**FET3 Iron transport multicopper oxidase FET3 in Saccharomyces cerevisiae [P38993]**

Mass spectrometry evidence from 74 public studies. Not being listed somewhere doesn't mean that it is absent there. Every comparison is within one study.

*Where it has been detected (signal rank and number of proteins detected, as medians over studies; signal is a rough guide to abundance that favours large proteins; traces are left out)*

- colonies; #920 of 2500 (1 study)
- cultured cells; #1100 of 3300 (59 studies, middle half 810 to 1500)

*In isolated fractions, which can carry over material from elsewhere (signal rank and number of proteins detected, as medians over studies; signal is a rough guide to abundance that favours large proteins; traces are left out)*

- cultured cells, nucleus; #230 of 3400 (1 study)
- cultured cells, vacuoles; #240 of 2100 (1 study)
- cultured cells, 6,000 g pellet; #360 of 4000 (1 study)
- cultured cells, 12,000 g pellet; #370 of 3600 (1 study)
- cultured cells, insoluble fraction; #450 of 3300 (1 study)
- cultured cells, 24,000 g pellet; #510 of 3400 (1 study)
- cultured cells, carbonate-washed membranes; #480 of 2900 (1 study)
- cultured cells, 1,000 g pellet; #560 of 3900 (1 study)
- cultured cells, vacuolar membrane; #500 of 2600 (1 study)
- cultured cells, ER membranes, Rtn1 immunoisolation; #420 of 1600 (1 study)
- cultured cells, 3,000 g pellet; #720 of 3900 (1 study)
- cultured cells, soluble fraction; #620 of 2700 (1 study)
- cultured cells, mitochondria; #780 of 2900 (2 studies, 660 to 890)
- cultured cells, crude membranes; #1000 of 3500 (1 study)

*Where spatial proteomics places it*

- plasma membrane; yeast cells

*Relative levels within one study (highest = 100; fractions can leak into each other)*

- fractions of cultured cells: ER membranes, Rtn1 immunoisolation 100, carbonate-washed membranes 55, crude membranes 25, whole 14
- fractions of cultured cells: 100 kDa filter retentate 100, 30 kDa filter retentate 34, 50 kDa filter retentate 15
- fractions of cultured cells: 6,000 g pellet 100, 12,000 g pellet 92, 1,000 g pellet 78, 3,000 g pellet 64, down to cytosol 2

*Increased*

- Saccharomyces cerevisiae cells grown in synthetic complete glucose medium | ups1Δ vs wild type | 1.9× (n=4)
- Saccharomyces cerevisiae cells | 42 °C for 60 min vs 25 °C, wild type | 3.5× (n=3)
- sucrose gradient fractions of formaldehyde-crosslinked cytoplasmic extracts from Saccharomyces cerevisiae BY4741 cells | 10 mM 3-AT (15 min) vs untreated, monosome fraction | 3.8× (n=4)
- whole cells of Saccharomyces cerevisiae strain BY4741 | oleate vs glucose as carbon source | 2.5× (n=4)
- haploid Saccharomyces cerevisiae cells grown in SCD medium | glucose starvation in SC medium for 1 h vs exponential growth in glucose medium | 1.5× (n=4)

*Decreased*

- wild-type Saccharomyces cerevisiae cells grown in SCD medium | tunicamycin (4 h) vs untreated | 2.8× (n=4)
- wild-type Saccharomyces cerevisiae cells grown in SCD medium | tunicamycin (4 h) vs untreated, in rpn4 deletion cells | 2× (n=4)
- soluble fraction of Saccharomyces cerevisiae cultures | 37 °C for 30 min then recovery at 25 °C vs 25 °C | 1.6× (n=3)
- glucose-limited chemostat cultures of Saccharomyces cerevisiae CEN.PK113-7D | two-compartment scale-down system with glucose gradients vs single well-mixed chemostat | 2× (n=18)
- Saccharomyces cerevisiae cells | 37 °C for 60 min vs 25 °C, Hsf1-depleted Msn2/4-deleted cells | 2.4× (n=3)
- Saccharomyces cerevisiae BY4741 cells grown in YPD | 41°C for 4 h vs 25°C, in wild-type | 2.1× (n=3)
- Saccharomyces cerevisiae BY4741 cells | 2 h glycerol at 37°C vs glucose, wild type | 1.5× (n=4)
- haploid Saccharomyces cerevisiae cells grown in SCD medium | prior heat shock vs no heat shock, 20 h glucose starvation | 2× (n=4)
- mitochondria isolated from Saccharomyces cerevisiae YPH499 cells | 37 °C vs 23 °C in wild type | 2.8× (n=4)

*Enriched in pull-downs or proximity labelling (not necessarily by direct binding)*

- FTP affinity purifications from Saccharomyces cerevisiae cells | wild-type uS5-FTP pull-down vs FTP alone | quantified only in uS5 wild type (n=4)

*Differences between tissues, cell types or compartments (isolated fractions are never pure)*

- Saccharomyces cerevisiae cells expressing Elo3 bait grown in SCD complete medium | Elo3-isolated ER membranes vs whole cell lysate | 7.1× higher (n=3)
- Saccharomyces cerevisiae cells expressing Rtn1 bait grown in SCD complete medium | Rtn1-isolated ER membranes vs whole cell lysate | 6.2× higher (n=3)